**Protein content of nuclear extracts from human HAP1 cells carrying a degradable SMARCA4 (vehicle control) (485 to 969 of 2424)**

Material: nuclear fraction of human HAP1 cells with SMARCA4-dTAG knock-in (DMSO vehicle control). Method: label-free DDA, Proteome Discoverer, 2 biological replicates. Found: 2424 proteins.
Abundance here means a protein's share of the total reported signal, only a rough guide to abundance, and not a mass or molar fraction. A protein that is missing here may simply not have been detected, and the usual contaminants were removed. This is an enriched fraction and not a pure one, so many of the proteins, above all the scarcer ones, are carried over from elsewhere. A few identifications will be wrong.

symbol,amount (ppm)
RPL9,330
PAF1,330
NUDT21,330
HTATSF1,330
PPIH,330
THYN1,330
PPAN,330
PCBP2,330
THOC6,330
NUP50,330
WTAP,330
PPIG,330
ZNF207,320
CBX3,320
RACK1,320
RPL14,320
WDR5,320
TRRAP,320
SEPTIN11,320
DLAT,320
MECP2,310
DCTN2,310
ZNF512,310
NOL10,310
TMA16,310
PAFAH1B1,310
SUMO1,310
YTHDC1,310
CCT3,310
VIRMA,310
LUC7L3,310
DYNC1I2,310
MAP7D3,310
ARID1A,310
EXOSC9,310
ATAD2,310
TRA2A,300
PPP2R1A,300
RPS19,300
GTF3C3,300
REXO4,300
TUBA4A,300
RPL13A,300
RRP1,300
RPS8,300
RPS11,300
AKAP17A,300
DDX49,300
CDKN2AIP,300
FLII,300
NXF1,290
MPG,290
NBN,290
NDUFS1,290
DDB1,290
KIF5B,290
YWHAZ,290
TAF15,290
BASP1,290
TFIP11,290
ENO1,280
IMMT,280
CPSF7,280
TEX10,280
ZC3H13,280
DIMT1,280
SELENOH,280
LETM1,280
POLRMT,280
PDS5B,280
TADA2B,270
RPS18,270
SON,270
MED1,270
CEP170,270
RPL23,270
CDK11B,270
EXOSC6,270
NUSAP1,270
MAD1L1,270
CMAS,270
PES1,260
MARCKS,260
SF3B5,260
PPIA,260
POLR1B,260
PHF5A,260
YY1,260
EXOSC7,260
RANGAP1,260
CREBBP,260
PPP1CC,260
LSM6,250
TBL3,250
CSNK1A1,250
LSM4,250
PPP1CB,250
LENG8,250
SAMD1,250
HDAC2,250
RPS15A,250
PHF3,250
LUZP1,250
CANX,250
DNAJC8,240
SRSF10,240
RPL31,240
PIMREG,240
XAB2,240
FAM98B,240
DDX31,240
MTPAP,240
RPL26,240
MRPL12,240
COX4I1,240
SPECC1L,240
DBNL,240
CCNB1,240
DLD,240
ATP5F1D,240
LSM8,240
KIF11,240
DDX52,240
RPL28,240
FKBP3,240
HDGFL3,240
DPYSL5,230
DYNLL1,230
INTS1,230
SEPTIN6,230
PAK1IP1,230
BLM,230
ACTR1A,230
CALM3,230
POLR2E,230
DYNC1LI1,230
MRPL9,230
ELOA,230
SCAF4,230
TMA7,230
DDX51,230
PPP1CA,230
DDX39A,220
ANLN,220
RPL21,220
CENPV,220
CAPRIN1,220
KHDRBS3,220
UTP20,220
PCF11,220
TMOD3,220
WDR43,220
SATB1,220
TUBB4B,220
DPPA4,220
CLASP2,220
RTRAF,220
SMNDC1,210
PCID2,210
KIF22,210
RPL34,210
ANAPC1,210
RPS13,210
DHX37,210
RPL36,210
WDR36,210
CDC27,210
RPS9,210
FAU,210
ACAT1,210
EXOSC3,210
INTS4,210
RPA2,210
ADD3,210
TOPBP1,200
RALY,200
SLC25A6,200
DDX10,200
CAPZB,200
FUBP1,200
PDIA5,200
RPS16,200
SUMO2,200
MRTO4,200
RRP12,200
MYL12B,200
CAPZA1,200
POLR1C,200
THOC7,200
CUSTOS,200
FANCI,200
DHX33,200
SET,200
STOML2,200
METAP1,200
RBM27,200
WDR3,200
PAWR,200
EEF1G,200
PRKAR2A,200
WDR82,200
PGAM5,200
ADD1,190
IWS1,190
ZC3H14,190
NIFK,190
XPO1,190
RPS10,190
ATP5MG,190
UTP18,190
RBBP5,190
NDUFS2,190
GTF3C4,190
KRI1,190
STAG2,190
SLC25A4,190
SART3,190
RSBN1L,190
TRPS1,190
DPY30,190
PUM3,190
RPL35,180
SCAF1,180
SKP1,180
RBM34,180
FNBP4,180
NOM1,180
EEF2,180
KTN1,180
TRIR,180
MAP7,180
CTBP2,180
RPSA,180
CMSS1,180
PRMT1,180
HNRNPLL,180
ATP5PF,180
RBBP7,180
SKIC8,180
SLC3A2,180
DARS1,180
TPM1,180
SMARCC2,170
ASPH,170
CWC15,170
SFSWAP,170
ZMYND8,170
VDAC3,170
CCT7,170
AFG3L2,170
NSUN5,170
CCDC124,170
SPEN,170
PRDX1,170
TOMM40,170
MORF4L1,170
MAZ,170
BUD13,170
RPN2,170
UTP25,170
ESF1,170
AHCTF1,170
APTX,170
MED16,170
COIL,170
POLR2H,170
GTPBP1,170
CIRBP,170
GNAS,170
TOX4,170
PDZD11,170
MORF4L2,170
CD2BP2,170
EPRS1,170
SMARCB1,170
TOMM70,170
SFXN1,170
ZMYM2,160
KPNA4,160
CGGBP1,160
NOC3L,160
CCT8,160
RPL24,160
RPS23,160
CWC22,160
CRNKL1,160
GTF3C5,160
CDC23,160
ZHX2,160
OGDH,160
CTNNA1,160
CDC40,160
HIRIP3,160
MARCKSL1,160
CPSF6,160
MTHFD1,160
LEO1,160
LSM3,160
H1-3,160
SF3B6,160
FRG1,160
NOC4L,160
HIP1,160
LSM2,160
SP3,160
MED14,160
GTF3C2,160
ANAPC5,160
ANAPC7,160
FARSB,160
G3BP2,160
CCDC137,150
MFAP1,150
DDX6,150
EMD,150
RRP15,150
CFL2,150
ELOC,150
NOL8,150
PAXBP1,150
FXR1,150
ARID2,150
SPOUT1,150
RPS25,150
RBM33,150
USP36,150
NOL11,150
RBMX2,150
YBX1,150
IKBIP,150
TUBA1C,150
ATP1A1,150
CDK9,150
RBM6,150
GOLGA2,150
SLAIN2,150
C2orf49,150
RAD21,150
CCT4,150
ADNP,150
CSNK2A2,150
MAP1B,150
RPL36A,150
KDM4D,140
SRSF4,140
PPWD1,140
STIP1,140
MED23,140
RBM42,140
NSD2,140
MTA2,140
CPSF4,140
RBPJ,140
CBX5,140
LONP1,140
NOP9,140
DDX54,140
UTRN,140
UQCRC2,140
RPS20,140
HACD3,140
UPF3B,140
PPP1R18,140
SLC25A1,140
CSNK2B,140
ACTR3,140
TCP1,140
CCT2,140
CCDC12,140
ZFC3H1,140
BOD1L1,140
CHD2,140
ORM1,140
MRPS27,140
AP2A1,140
PBRM1,140
WDHD1,140
AGPS,140
RHOA,140
LARS1,140
RPS5,130
DDOST,130
CKS1B,130
ASH2L,130
CLTA,130
RPL10,130
KMT2A,130
SMARCD1,130
CSRP2,130
GRWD1,130
DDX19A,130
XPC,130
ZNF318,130
GAPDH,130
NOP14,130
RPRD2,130
RPL27A,130
OGT,130
ZMYM3,130
CEP41,130
MYL6,130
EDC4,130
SAP30BP,130
G3BP1,130
RIOX2,130
EXOSC5,130
DDX55,130
NHERF2,130
CDK7,130
BMS1,130
ZC3H4,130
SPTY2D1,130
CTBP1,130
ETF1,130
ATP5ME,120
POLR1F,120
CCT6A,120
POLR2B,120
EIF6,120
EIF2A,120
RAD23B,120
CHD8,120
YWHAG,120
PYCR2,120
SNIP1,120
MPHOSPH6,120
BRD8,120
KIF14,120
AKAP8,120
FAR1,120
PPP1R8,120
SEPTIN8,120
PPIE,120
TRIM4,120
EPB41L2,120
RPS26,120
MAP7D1,120
PIN4,120
PHF8,120
CHAF1B,120
NCBP3,120
TAF4,120
TERF2,120
ELOB,120
SMARCA4,120
MTHFD2,120
CRMP1,120
TFAP2C,110
IARS1,110
CLPX,110
RPS12,110
WAPL,110
LMNA,110
H2BC21,110
ARPC2,110
EIF5B,110
NOL9,110
EIF3L,110
CTNND1,110
PRPF38A,110
PINX1,110
FAM83D,110
SDHA,110
USP3,110
UTP4,110
ATAD5,110
EIF4G2,110
ERCC3,110
LUC7L2,110
TMED9,110
PKM,110
SCRIB,110
PALM2AKAP2,110
COX6B1,110
COX5B,110
UTP15,110
ARPC4,110
BAG2,110
GPATCH4,110
LSM7,110
CCDC86,110
GPC4,110
NKAP,110
DIS3,110
EXOSC4,110